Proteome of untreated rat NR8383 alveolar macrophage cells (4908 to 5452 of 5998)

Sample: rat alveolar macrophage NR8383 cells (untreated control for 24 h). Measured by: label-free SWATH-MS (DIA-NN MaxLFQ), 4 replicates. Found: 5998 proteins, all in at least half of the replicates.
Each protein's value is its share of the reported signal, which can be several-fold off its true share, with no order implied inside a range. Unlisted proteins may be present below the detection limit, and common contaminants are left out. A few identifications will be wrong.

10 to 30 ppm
Aasdhppt (L-aminoadipate-semialdehyde dehydrogenase-phosphopantetheinyl transferase)
Abhd10 (Palmitoyl-protein thioesterase ABHD10, mitochondrial)
Abhd17b (Alpha/beta hydrolase domain-containing protein 17B)
Acbd4 (Acyl-CoA-binding domain-containing protein 4)
Acod1 (Aconitate decarboxylase 1)
Acp3 (Prostatic acid phosphatase)
Actr8 (Actin-related protein 8)
Adat2 (tRNA-specific adenosine deaminase 2)
Adgrl3 (Adhesion G protein-coupled receptor L3)
Aen (Apoptosis-enhancing nuclease)
Aff4 (AF4/FMR2 family, member 4)
Akna (AT-hook transcription factor)
Aldh1l2 (10-formyltetrahydrofolate dehydrogenase)
Amn1 (Protein AMN1 homolog)
Ankib1 (RBR-type E3 ubiquitin transferase)
Ankrd28 (Ankyrin repeat domain 28)
Apba1 (Amyloid-beta A4 precursor protein-binding family A member 1)
Arid2 (AT-rich interaction domain 2)
Ark2n (RIKEN cDNA 8030462N17 gene)
Arsl (Arylsulfatase E)
Atg101 (Autophagy-related protein 101)
Atg2a (Autophagy related 2A)
Atg4c (Cysteine protease)
Atm (Serine-protein kinase ATM)
Aven (Apoptosis and caspase activation inhibitor)
Bco2 (Bco2 protein)
Bloc1s2 (Biogenesis of lysosome-related organelles complex-1 subunit 2)
Bltp3b (UHRF1 binding protein 1-like)
Blzf1 (Golgin-45)
Bmt2 (S-adenosylmethionine sensor upstream of mTORC1)
Braf (non-specific serine/threonine protein kinase)
Brap (BRCA1 associated protein)
Brd7 (Bromodomain containing 7)
C1galt1 (Glycoprotein-N-acetylgalactosamine 3-beta-galactosyltransferase 1)
Cactin (Splicing factor Cactin)
Calcoco1 (Calcium-binding and coiled-coil domain-containing protein 1)
Casp7 (Caspase 7)
Ccdc80 (Coiled-coil domain-containing protein 80)
Ccnh (Cyclin-H)
Ccnl1 (Cyclin-L1)
Cd151 (CD151 antigen)
Cd80 (Cd80 molecule)
Cdc34 (Cell division cycle 34, ubiqiutin conjugating enzyme)
Cdv3 (Protein CDV3 homolog)
Cdyl (Chromodomain Y-like protein)
Cenpc (Centromere protein C)
Cep55 (Centrosomal protein of 55 kDa)
Cfl2 (Cofilin 2)
Chchd4 (Mitochondrial intermembrane space import and assembly protein 40)
Chfr (E3 ubiquitin-protein ligase CHFR)
Ciz1 (CDKN1A interacting zinc finger protein 1)
Cmip (C-Maf-inducing protein)
Cnnm4 (Metal transporter CNNM4)
Cnot11 (CCR4-NOT transcription complex subunit 11)
Col4a1 (Collagen type IV alpha 1 chain)
Csf2rb (Colony stimulating factor 2 receptor subunit beta)
Ctu2 (Cytoplasmic tRNA 2-thiolation protein 2)
Cxcr1 (C-X-C chemokine receptor type 1)
Cxxc1 (CXXC-type zinc finger protein 1)
Cyp4f6 (Cytochrome P450 4F6)
Dapk1 (non-specific serine/threonine protein kinase)
Daxx (Death domain-associated protein 6)
Dmac2l (ATP synthase subunit s, mitochondrial)
Dmd (Dystrophin)
Dnajb9 (DnaJ homolog subfamily B member 9)
Dnajc17 (DnaJ homolog subfamily C member 17)
Dnase1l1 (Deoxyribonuclease-1-like 1)
Dolpp1 (Dolichyldiphosphatase)
Dpcd (Protein DPCD)
Dtx2 (E3 ubiquitin-protein ligase)
Edem3 (alpha-1,2-Mannosidase)
Eed (Embryonic ectoderm development)
Eif2ak4 (eIF-2-alpha kinase GCN2)
Eif4enif1 (Eukaryotic translation initiation factor 4E nuclear import factor 1)
Epg5 (Ectopic P-granules autophagy protein 5 homolog)
Ercc2 (General transcription and DNA repair factor IIH helicase subunit XPD)
Ercc3 (General transcription and DNA repair factor IIH helicase/translocase subunit XPB)
Evi5 (Ecotropic viral integration site 5)
Fbxo3 (F-box only protein 3)
Fdx1 (Adrenodoxin, mitochondrial)
Fez2 (Fasciculation and elongation protein zeta-2)
Focad (Focadhesin)
Fra10ac1 (Protein FRA10AC1 homolog)
Ftsj1 (Putative tRNA (cytidine(32)/guanosine(34)-2'-O)-methyltransferase)
Fyn (Tyrosine-protein kinase Fyn)
Gabpb2 (GA binding protein transcription factor subunit beta 2)
Galt (Galactose-1-phosphate uridylyltransferase)
Gan (Gigaxonin)
Gbp4 (Guanylate binding protein 4)
Gcfc2 (GC-rich sequence DNA-binding factor 2)
Ginm1 (Glycoprotein integral membrane 1)
Gk5 (Putative glycerol kinase 5)
Gle1 (mRNA export factor GLE1)
Gmeb2 (Glucocorticoid modulatory element-binding protein 2)
Gnptab (N-acetylglucosamine-1-phosphate transferase subunits alpha and beta)
Gpatch1 (G patch domain containing 1)
Gramd2b (GRAM domain-containing protein 2B)
Gramd4 (GRAM domain containing 4)
Grk5 (G protein-coupled receptor kinase 5)
Gstz1 (Maleylacetoacetate isomerase)
Gtf3c1 (General transcription factor 3C polypeptide 1)
Gtf3c4 (General transcription factor IIIC subunit 4)
Helb (DNA helicase B)
Herc6 (HECT and RLD domain containing E3 ubiquitin protein ligase family member 6)
Hif1an (Hypoxia inducible factor 1 subunit alpha inhibitor)
Hook1 (Hook microtubule-tethering protein 1)
Hspa8-ps23 (Similar to heat shock protein 8)
Hspbap1 (HSPB1-associated protein 1)
Igsf6 (Immunoglobulin superfamily member 6)
Ints14 (Integrator complex subunit 14)
Iqsec2 (IQ motif and Sec7 domain ArfGEF 2)
Itpripl2 (ITPRIP like 2)
Katnip (Katanin interacting protein)
Kdm5a ([histone H3]-trimethyl-L-lysine(4) demethylase)
Keap1 (Kelch-like ECH-associated protein 1)
Klhl11 (Kelch-like family member 11)
Klhl25 (Kelch-like protein 25)
Kmt2c ([histone H3]-lysine(4) N-methyltransferase)
Kyat1 (Kynurenine--oxoglutarate transaminase 1)
Lhfpl2 (LHFPL tetraspan subfamily member 2)
Lig1 (DNA ligase 1)
Lig4 (DNA ligase)
Lipt1 (Lipoyltransferase 1)
Lmtk2 (Lemur tyrosine kinase 2)
LOC100912683 (Zinc finger protein 709-like)
Lrg1 (Leucine-rich alpha-2-glycoprotein 1)
Lrrc45 (Leucine rich repeat containing 45)
Lrrc8c (Volume-regulated anion channel subunit LRRC8C)
Malt1 (MALT1 paracaspase)
Man1a1 (alpha-1,2-Mannosidase)
Man1a2 (alpha-1,2-Mannosidase)
Map2k5 (Dual specificity mitogen-activated protein kinase kinase 5)
Map3k4 (Mitogen activated protein kinase kinase kinase 4)
Map3k6 (mitogen-activated protein kinase kinase kinase)
Maz (Myc-associated zinc finger protein)
Mb21d2 (Mab-21 domain containing 2)
Mctp2 (Multiple C2 and transmembrane domain containing 2)
Med14 (Mediator of RNA polymerase II transcription subunit 14)
Mef2a (Myocyte-specific enhancer factor 2A)
Mettl14 (N6-adenosine-methyltransferase non-catalytic subunit)
Mettl18 (Histidine protein methyltransferase 1 homolog)
Mgrn1 (E3 ubiquitin-protein ligase MGRN1)
Miga2 (Mitoguardin 2)
Mkln1 (Muskelin)
Mkrn1 (RING-type E3 ubiquitin transferase)
Mkrn2 (RING-type E3 ubiquitin transferase)
Mnat1 (CDK-activating kinase assembly factor MAT1)
Mprip (Myosin phosphatase Rho-interacting protein)
Mpv17 (Mitochondrial inner membrane protein Mpv17)
Mrpl14 (Large ribosomal subunit protein uL14m)
Mrpl40 (Large ribosomal subunit protein mL40)
Mrpl41 (Large ribosomal subunit protein mL41)
Msh6 (DNA mismatch repair protein)
Msto1 (Misato mitochondrial distribution and morphology regulator 1)
Mta1 (Metastasis-associated protein MTA1)
Mtmr14 (Myotubularin related protein 14)
Naa80 (N(alpha)-acetyltransferase 80, NatH catalytic subunit)
Naip6 (NLR family, apoptosis inhibitory protein 6)
Narf (Nuclear prelamin A recognition factor)
Nckipsd (NCK interacting protein with SH3 domain)
Ncoa1 (Nuclear receptor coactivator)
Ncoa2 (Nuclear receptor coactivator 2)
Ncor2 (Nuclear receptor co-repressor 2)
Nfatc2ip (NFATC2-interacting protein)
Nfic (Nuclear factor 1)
Nfrkb (Nuclear factor related to kappa B binding protein)
Nipa1 (NIPA magnesium transporter 1)
Nkap (NF-kappa-B-activating protein)
Noct (Nocturnin)
Nsd2 (Nuclear receptor binding SET domain protein 2)
Nsd3 (Nuclear receptor binding SET domain protein 3)
Nudt15 (Nudix hydrolase 15)
Nudt16l1 (Nudix hydrolase 16 like 1)
Ocrl (Inositol polyphosphate 5-phosphatase OCRL)
Odad4 (Outer dynein arm-docking complex subunit 4)
Oplah (5-oxoprolinase)
Orc2 (Origin recognition complex subunit 2)
Paat (ATPase PAAT)
Pacsin3 (Protein kinase C and casein kinase substrate in neurons 3)
Parp16 (Protein mono-ADP-ribosyltransferase PARP16)
Pars2 (Probable proline--tRNA ligase, mitochondrial)
Pcmtd1 (Protein-L-isoaspartate (D-aspartate) O-methyltransferase domain containing 1)
Pcmtd2 (Protein-L-isoaspartate (D-aspartate) O-methyltransferase domain containing 2)
Pde3b (cGMP-inhibited 3',5'-cyclic phosphodiesterase 3B)
Pdp2 ([Pyruvate dehydrogenase [acetyl-transferring]]-phosphatase 2, mitochondrial)
Phc2 (Polyhomeotic homolog 2)
Phf10 (PHD finger protein 10)
Phkb (Phosphorylase b kinase regulatory subunit)
Pi4k2b (Phosphatidylinositol 4-kinase type 2-beta)
Pias1 (Protein inhibitor of activated STAT, 1)
Pibf1 (Progesterone immunomodulatory binding factor 1)
Piezo1 (Piezo-type mechanosensitive ion channel component 1)
Pigu (GPI-anchor transamidase component PIGU)
Pigx (GPI alpha-1,4-mannosyltransferase I, stabilizing subunit)
Plekhg3 (Pleckstrin homology and RhoGEF domain containing G3)
Pnisr (PNN interacting serine and arginine rich protein)
Polr1e (RNA polymerase I subunit E)
Polr3a (DNA-directed RNA polymerase subunit)
Polr3c (DNA-directed RNA polymerase III subunit RPC3)
Pomp (Proteasome maturation protein)
Pop7 (Ribonuclease P protein subunit p20)
Ppp3cc (Serine/threonine-protein phosphatase)
Prkdc (DNA-dependent protein kinase catalytic subunit)
Prmt9 (Protein arginine methyltransferase 9)
Ptpra (Receptor-type tyrosine-protein phosphatase alpha)
Ptrh1 (Peptidyl-tRNA hydrolase 1 homolog)
Qrsl1 (Glutamyl-tRNA(Gln) amidotransferase subunit A, mitochondrial)
Rad1 (RAD1 checkpoint DNA exonuclease)
Rcn1 (Reticulocalbin 1)
Rcn2 (Reticulocalbin-2)
Retreg2 (Reticulophagy regulator 2)
Rex1bd (Required for excision 1-B domain containing)
Rfx5 (Regulatory factor X5)
Rimoc1 (Similar to expressed sequence AW549877)
Riok2 (non-specific serine/threonine protein kinase)
Rnaseh2b (Ribonuclease H2 subunit B)
Rnf146 (E3 ubiquitin-protein ligase RNF146)
Rnf216 (Ring finger protein 216)
Rnpepl1 (Arginyl aminopeptidase like 1)
Rogdi (Protein rogdi homolog)
Rpap1 (RNA polymerase II-associated protein 1)
Rps6kb2 (Ribosomal protein S6 kinase)
Rpusd2 (RNA pseudouridine synthase domain containing 2)
Sbf2 (SET binding factor 2)
Scrn2 (Secernin-2)
Sdf2 (Stromal cell derived factor 2)
Secisbp2 (Selenocysteine insertion sequence-binding protein 2)
Sema3c (Semaphorin-3C)
Septin10 (Septin-10)
Septin6 (Septin)
Sesn2 (Sestrin 2)
Setd2 ([histone H3]-lysine(36) N-trimethyltransferase)
Sh3bp2 (SH3-domain binding protein 2)
Sil1 (Nucleotide exchange factor SIL1)
Sin3b (SIN3 transcription regulator family member B)
Slc15a2 (Solute carrier family 15 member 2)
Slc15a3 (Solute carrier family 15 member 3)
Slc25a40 (Mitochondrial glutathione transporter SLC25A40)
Slc35f6 (Solute carrier family 35 member F6)
Slc36a1 (Proton-coupled amino acid transporter 1)
Slc7a8 (Large neutral amino acids transporter small subunit 2)
Smad1 (Mothers against decapentaplegic homolog 1)
Smarcd1 (SWI/SNF related, matrix associated, actin dependent regulator of chromatin, subfamily d, member 1)
Smg5 (Nonsense-mediated mRNA decay factor)
Snx24 (Sorting nexin-24)
Snx29 (Sorting nexin 29)
Sqle (Squalene monooxygenase)
Srcap (Snf2-related CREBBP activator protein)
Stambpl1 (STAM binding protein-like 1)
Stard4 (StAR-related lipid transfer domain containing 4)
Stk19 (Serine/threonine kinase 19)
Stx16 (Syntaxin 16)
Taf4 (TATA-box binding protein associated factor 4)
Taf5l1 (TATA-box binding protein associated factor 5 like)
Tango2 (Transport and golgi organization 2 homolog)
Tbca (Tubulin-specific chaperone A)
Tbpl1 (TATA box-binding protein-like 1)
Tdg (Thymine-DNA glycosylase)
Tdp1 (Tyrosyl-DNA phosphodiesterase 1)
Terf2 (Telomeric repeat-binding factor)
Tfb1m (Dimethyladenosine transferase 1, mitochondrial)
Tfcp2 (Transcription factor CP2)
Tfeb (Transcription factor EB)
Thsd7a (Thrombospondin type 1 domain containing 7A)
Tmem268 (Transmembrane protein 268)
Tmub2 (Transmembrane and ubiquitin-like domain-containing protein 2)
Tnfsf8 (TNF superfamily member 8)
Tnks1bp1 (Tankyrase 1 binding protein 1)
Toe1 (Target of EGR1, exonuclease)
Tpcn1 (Two pore calcium channel protein 1)
Traf2 (TNF receptor-associated factor)
Trim13 (E3 ubiquitin-protein ligase TRIM13)
Trim23 (E3 ubiquitin-protein ligase TRIM23)
Trim26 (Tripartite motif-containing protein 26)
Trim32 (RING-type E3 ubiquitin transferase)
Trim35 (E3 ubiquitin-protein ligase TRIM35)
Trit1 (tRNA dimethylallyltransferase)
Trmt11 (tRNA (guanine(10)-N(2))-methyltransferase TRMT11)
Trmt1l (tRNA (guanine(27)-N(2))-dimethyltransferase)
Trpc4ap (Transient receptor potential cation channel, subfamily C, member 4 associated protein)
Tsc1 (Hamartin)
Ttc19 (Tetratricopeptide repeat protein 19, mitochondrial)
Ttf1 (Transcription termination factor 1)
Txlng (Taxilin gamma)
Txn2 (Thioredoxin, mitochondrial)
Tyw1 (tRNA 4-demethylwyosine synthase (AdoMet-dependent))
Ube2f (NEDD8-conjugating enzyme UBE2F)
Ubl3 (Ubiquitin-like protein 3)
Ugcg (Ceramide glucosyltransferase)
Uri1 (URI1, prefoldin-like chaperone)
Usp6nl (USP6 N-terminal like)
Uxs1 (UDP-glucuronic acid decarboxylase 1)
Vps37c (VPS37C subunit of ESCRT-I)
Wac (WW domain-containing adaptor with coiled-coil)
Wdr47 (WD repeat domain 47)
Zc3h7b (Zinc finger CCCH-type containing 7B)
Zfp131 (Zinc finger protein 131)
Zfp592 (Zinc finger protein 592)
Zfp687 (Zinc finger protein 687)
Zfx (Zinc finger protein X-linked)
Zfyve19 (Zinc finger FYVE-type containing 19)
Zmym4 (Zinc finger MYM-type containing 4)
Znf148 (Zinc finger protein 148)
Zyg11b (Zyg-11 family member B, cell cycle regulator)

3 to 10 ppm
Abhd6 (Monoacylglycerol lipase ABHD6)
Abi2 (Abl-interactor 2)
Abitram (Protein Abitram)
Afg2a (Spermatogenesis associated 5)
Agap2 (Arf-GAP with GTPase, ANK repeat and PH domain-containing protein 2)
Aifm2 (Apoptosis inducing factor, mitochondria associated 2)
Alpk1 (Alpha-kinase 1)
Anapc10 (Anaphase-promoting complex subunit 10)
Ankrd52 (Ankyrin repeat domain 52)
Arfrp1 (ADP-ribosylation factor-related protein 1)
Arhgap5 (Rho GTPase activating protein 5)
Arid4a (AT-rich interaction domain 4A)
Arnt (Aryl hydrocarbon receptor nuclear translocator)
Atad2 (ATPase family, AAA domain containing 2)
Atf2 (Cyclic AMP-dependent transcription factor ATF-2)
Atp11a (Phospholipid-transporting ATPase)
Atp11c (Phospholipid-transporting ATPase)
Bag3 (BAG cochaperone 3)
Baz2a (Bromodomain adjacent to zinc finger domain, 2A)
Bcl2a1 (BCL2-related protein A1)
Bfar (Bifunctional apoptosis regulator)
Bmpr2 (receptor protein serine/threonine kinase)
Bola1 (BolA family member 1)
Brd1 (Bromodomain containing 1)
Bri3 (Membrane protein BRI3)
C10h5orf15 (Similar to HTGN29 protein)
Cacul1 (CDK2-associated and cullin domain-containing protein 1)
Camp (Cathelicidin antimicrobial peptide)
Cars2 (cysteine--tRNA ligase)
Casc3 (Protein CASC3)
Ccnd1 (G1/S-specific cyclin-D1)
Ccnt2 (Cyclin T2)
Cd14 (Monocyte differentiation antigen CD14)
Cd200 (OX-2 membrane glycoprotein)
Cdc37l1 (Hsp90 co-chaperone Cdc37-like 1)
Cdk17 (Cyclin-dependent kinase 17)
Cdk7 (Cyclin-dependent kinase 7)
Cdkn2aipnl (CDKN2AIP N-terminal-like protein)
Cep128 (Centrosomal protein 128)
Cep131 (Centrosomal protein 131)
Cep152 (Centrosomal protein 152)
Cep85 (Centrosomal protein 85)
Chac2 (Putative glutathione-specific gamma-glutamylcyclotransferase 2)
Clec4d (C-type lectin domain family 4 member D)
Clk1 (CDC-like kinase 1)
Clybl (Citramalyl-CoA lyase, mitochondrial)
Cmss1 (Protein CMSS1)
Cp (Ceruloplasmin)
Crtc2 (CREB-regulated transcription coactivator 2)
Cst3 (Cystatin-C)
Ctdspl2 (CTD small phosphatase-like protein 2)
Ctif (CBP80/20-dependent translation initiation factor)
Cyld (Ubiquitin carboxyl-terminal hydrolase CYLD)
Dck (Deoxycytidine kinase)
Ddb2 (DNA damage-binding protein 2)
Ddx31 (ATP-dependent RNA helicase)
Dennd5a (DENN domain-containing protein 5A)
Dph1 (2-(3-amino-3-carboxypropyl)histidine synthase subunit 1)
Dyrk1a (Dual specificity tyrosine-phosphorylation-regulated kinase 1A)
Eapp (E2F-associated phosphoprotein)
Ears2 (Probable glutamate--tRNA ligase, mitochondrial)
Eef1akmt2 (EEF1A lysine methyltransferase 2)
Elp6 (Elongator complex protein 6)
Enpp3 (Ectonucleotide pyrophosphatase/phosphodiesterase family member 3)
Ep300 (histone acetyltransferase)
Ercc1 (ERCC excision repair 1, endonuclease non-catalytic subunit)
Ereg (Proepiregulin)
Eri3 (ERI1 exoribonuclease family member 3)
Etv6 (ETS variant transcription factor 6)
Fam193a (Family with sequence similarity 193, member A)
Fam3a (FAM3 metabolism regulating signaling molecule A)
Fam76b (Family with sequence similarity 76, member B)
Farp2 (FERM, ARH/RhoGEF and pleckstrin domain protein 2)
Fastkd5 (FAST kinase domains 5)
Fbxw11 (F-box and WD repeat domain containing 11)
Fcf1 (FCF1 rRNA-processing protein)
Fech (Ferrochelatase)
Fem1a (Protein fem-1 homolog A)
Ferry3 (FERRY endosomal RAB5 effector complex subunit 3)
Fgd6 (FYVE, RhoGEF and PH domain containing 6)
Fhip2b (FHF complex subunit HOOK interacting protein 2B)
Foxj3 (Forkhead box J3)
Garre1 (Granule associated Rac and RHOG effector 1)
Ggcx (Vitamin K-dependent gamma-carboxylase)
Glrx2 (Glutaredoxin-2, mitochondrial)
Gpam (Glycerol-3-phosphate acyltransferase 1, mitochondrial)
Gpt2 (alanine transaminase)
Gskip (GSK3B-interacting protein)
Gtf3c3 (General transcription factor IIIC subunit 3)
Gtpbp8 (GTP-binding protein 8)
Helz (Helicase with zinc finger)
Herpud1 (Homocysteine inducible ER protein with ubiquitin like domain 1)
Hmgxb4 (HMG-box containing 4)
Hycc2 (Family with sequence similarity 126, member B)
Ids (Iduronate 2-sulfatase)
Ifrd1 (Interferon-related developmental regulator 1)
Il3ra (Interleukin 3 receptor subunit alpha)
Isg20l2 (Interferon-stimulated 20 kDa exonuclease-like 2)
Isoc2 (Isochorismatase domain-containing protein 2)
Jpt1 (Jupiter microtubule associated homolog 1)
Junb (Transcription factor JunB)
Kdm4a ([histone H3]-trimethyl-L-lysine(9) demethylase)
Kdm5c ([histone H3]-trimethyl-L-lysine(4) demethylase)
Kif15 (Kinesin-like protein KIF15)
Kin (Kin17 DNA and RNA binding protein)
Klhl13 (Kelch-like family member 13)
Lgalsl (Galectin-like)
Lias (Lipoyl synthase, mitochondrial)
Lman2l (Lectin, mannose-binding 2-like)
Lmbrd2 (LMBR1 domain containing 2)
LOC120102832 (Similar to swan)
Lrwd1 (Leucine-rich repeat and WD repeat-containing protein 1)
Lss (Lanosterol synthase)
Maff (MAF bZIP transcription factor F)
Map2k7 (Dual specificity mitogen-activated protein kinase kinase 7)
Map4k5 (Mitogen-activated protein kinase kinase kinase kinase 5)
Matk (Megakaryocyte-associated tyrosine-protein kinase)
Mbd3 (Methyl-CpG binding domain protein 3)
Mblac1 (Metallo-beta-lactamase domain-containing protein 1)
Mcl1 (Induced myeloid leukemia cell differentiation protein Mcl-1 homolog)
Mcrs1 (Microspherule protein 1)
Med21 (Mediator of RNA polymerase II transcription subunit 21)
Med22 (Mediator of RNA polymerase II transcription subunit 22)
Med25 (Mediator of RNA polymerase II transcription subunit 25)
Med27 (Mediator of RNA polymerase II transcription subunit 27)
Med29 (Mediator of RNA polymerase II transcription subunit 29)
Med30 (Mediator of RNA polymerase II transcription subunit 30)
Mindy2 (Ubiquitin carboxyl-terminal hydrolase)
Mki67 (Marker of proliferation Ki-67)
Mob3a (MOB kinase activator 3A)
Mrpl20 (Mitochondrial ribosomal protein L20)
Nedd1 (NEDD1 gamma-tubulin ring complex targeting factor)
Nedd9 (Neural precursor cell expressed, developmentally down-regulated 9)
Nfx1 (Nuclear transcription factor, X-box binding 1)
Nlrp1a (NACHT, LRR and PYD domains-containing protein 1a allele 1)
Nme6 (Nucleoside diphosphate kinase 6)
Nudt13 (NAD(+) diphosphatase)
Nudt8 (Nudix hydrolase 8)
Oas2 (2'-5'-oligoadenylate synthase 2)
Ogfod3 (2-oxoglutarate and iron-dependent oxygenase domain-containing protein 3)
Olr1 (Oxidized low-density lipoprotein receptor 1)
Orc3 (Origin recognition complex subunit 3)
Osbpl7 (Oxysterol-binding protein)
Osgepl1 (tRNA N6-adenosine threonylcarbamoyltransferase, mitochondrial)
Otud7b (ubiquitinyl hydrolase 1)
P4ha2 (procollagen-proline 4-dioxygenase)
Pcnt (Pericentrin)
Pcyox1l (Pcyox1l protein)
Pdap1 (28 kDa heat- and acid-stable phosphoprotein)
Phf14 (PHD finger protein 14)
Plcb1 (1-phosphatidylinositol 4,5-bisphosphate phosphodiesterase beta-1)
Plet1 (Placenta-expressed transcript 1 protein)
Pltp (Phospholipid transfer protein)
Poglut2 (Protein O-glucosyltransferase 2)
Polr3d (RNA polymerase III subunit D)
Polr3f (DNA-directed RNA polymerase III subunit RPC6)
Pot1 (Protection of telomeres protein 1)
Pou2f1 (POU domain, class 2, transcription factor 1)
Prkch (Protein kinase C eta type)
Prr14 (Proline rich 14)
Psen2 (Presenilin-2)
Pyroxd1 (Pyridine nucleotide-disulfide oxidoreductase domain-containing protein 1)
Q66H33 (Uncharacterized protein C3orf38 homolog)
R3hdm1 (R3H domain containing 1)
R3hdm2 (R3H domain containing 2)
Rab34 (Ras-related protein Rab-34)
Rbm45 (RNA-binding protein 45)
Rc3h1 (RING-type E3 ubiquitin transferase)
Rcc1l (RCC1 like)
Riox1 (Ribosomal oxygenase 1)
Rmnd1 (Required for meiotic nuclear division 1 homolog)
Rpusd3 (RNA pseudouridine synthase D3)
Rufy2 (RUN and FYVE domain containing 2)
Rusc2 (RUN and SH3 domain containing 2)
Scaf8 (SR-related and CTD-associated factor 8)
Scrib (Scribble planar cell polarity protein)
Sec11c (Signal peptidase complex catalytic subunit SEC11C)
Selenot (Thioredoxin reductase-like selenoprotein T)
Setdb1 (SET domain bifurcated histone lysine methyltransferase 1)
Sik2 (non-specific serine/threonine protein kinase)
Sirt7 (NAD-dependent protein deacetylase sirtuin-7)
Slain2 (SLAIN motif family, member 2)
Slc11a2 (Natural resistance-associated macrophage protein 2)
Slc30a9 (Proton-coupled zinc antiporter SLC30A9, mitochondrial)
Slc38a9 (Neutral amino acid transporter 9)
Slc5a3 (Solute carrier family 5 member 3)
Smc5 (Structural maintenance of chromosomes protein 5)
Smug1 (Single-strand selective monofunctional uracil-DNA glycosylase)
Snupn (Snurportin-1)
Snx16 (Sorting nexin-16)
Specc1l (Cytospin-A)
Srfbp1 (Serum response factor-binding protein 1)
St7 (Suppressor of tumorigenicity 7 protein)
Sugp1 (SURP and G-patch domain-containing protein 1)
Taf6 (Transcription initiation factor TFIID subunit 6)
Tars3 (threonine--tRNA ligase)
Tasor2 (Transcription activation suppressor family member 2)
Tbc1d20 (TBC1 domain family, member 20)
Tec (Tyrosine-protein kinase)
Tepsin (AP-4 complex accessory subunit Tepsin)
Tmem129 (Tmem129 protein)
Tmem131 (Transmembrane protein 131)
Tmem181 (Transmembrane protein 181)
Tmem63a (Transmembrane protein 63a)
Tmem87a (Transmembrane protein 87A)
Tnfaip3 (ubiquitinyl hydrolase 1)
Top3b (DNA topoisomerase)
Traf6 (TNF receptor-associated factor 6)
Traf7 (TNF receptor associated factor 7)
Tsc22d2 (TSC22 domain family, member 2)
Tsen34 (tRNA-splicing endonuclease subunit Sen34)
Tsen54 (tRNA splicing endonuclease subunit 54)
Ube2j2 (Ubiquitin-conjugating enzyme E2, J2)
Ubn1 (Ubinuclein 1)
Ubr3 (E3 ubiquitin-protein ligase)
Uhrf2 (E3 ubiquitin-protein ligase UHRF)
Unc13d (Protein unc-13 homolog D)
Upf3b (UPF3B, regulator of nonsense mediated mRNA decay)
Urb1 (URB1 ribosome biogenesis homolog)
Urb2 (URB2 ribosome biogenesis homolog)
Usp33 (Ubiquitin carboxyl-terminal hydrolase)
Usp46 (Ubiquitin carboxyl-terminal hydrolase 46)
Utp25 (U3 small nucleolar RNA-associated protein 25 homolog)
Vhl (von Hippel-Lindau disease tumor suppressor)
Wbp4 (WW domain-binding protein 4)
Wdhd1 (WD repeat and HMG-box DNA binding protein 1)
Wdr20 (WD repeat domain 20)
Wdr24 (GATOR complex protein WDR24)
Wdr62 (WD repeat domain 62)
Wdr83 (WD repeat domain-containing protein 83)
Wwc3 (WWC family member 3)
Yju2b (Probable splicing factor YJU2B)
Ypel5 (Protein yippee-like)
Zc2hc1a (Zinc finger, C2HC-type containing 1A)
Zcchc2 (Zinc finger CCHC domain-containing protein 2)
Zdhhc6 (Palmitoyltransferase)
Zfand1 (Zinc finger AN1-type containing 1)
Zfp787 (Zinc finger protein 787)
Zftraf1 (Zinc finger TRAF-type-containing protein 1)
Znf143 (Zinc finger protein 143)
Zwilch (Protein zwilch)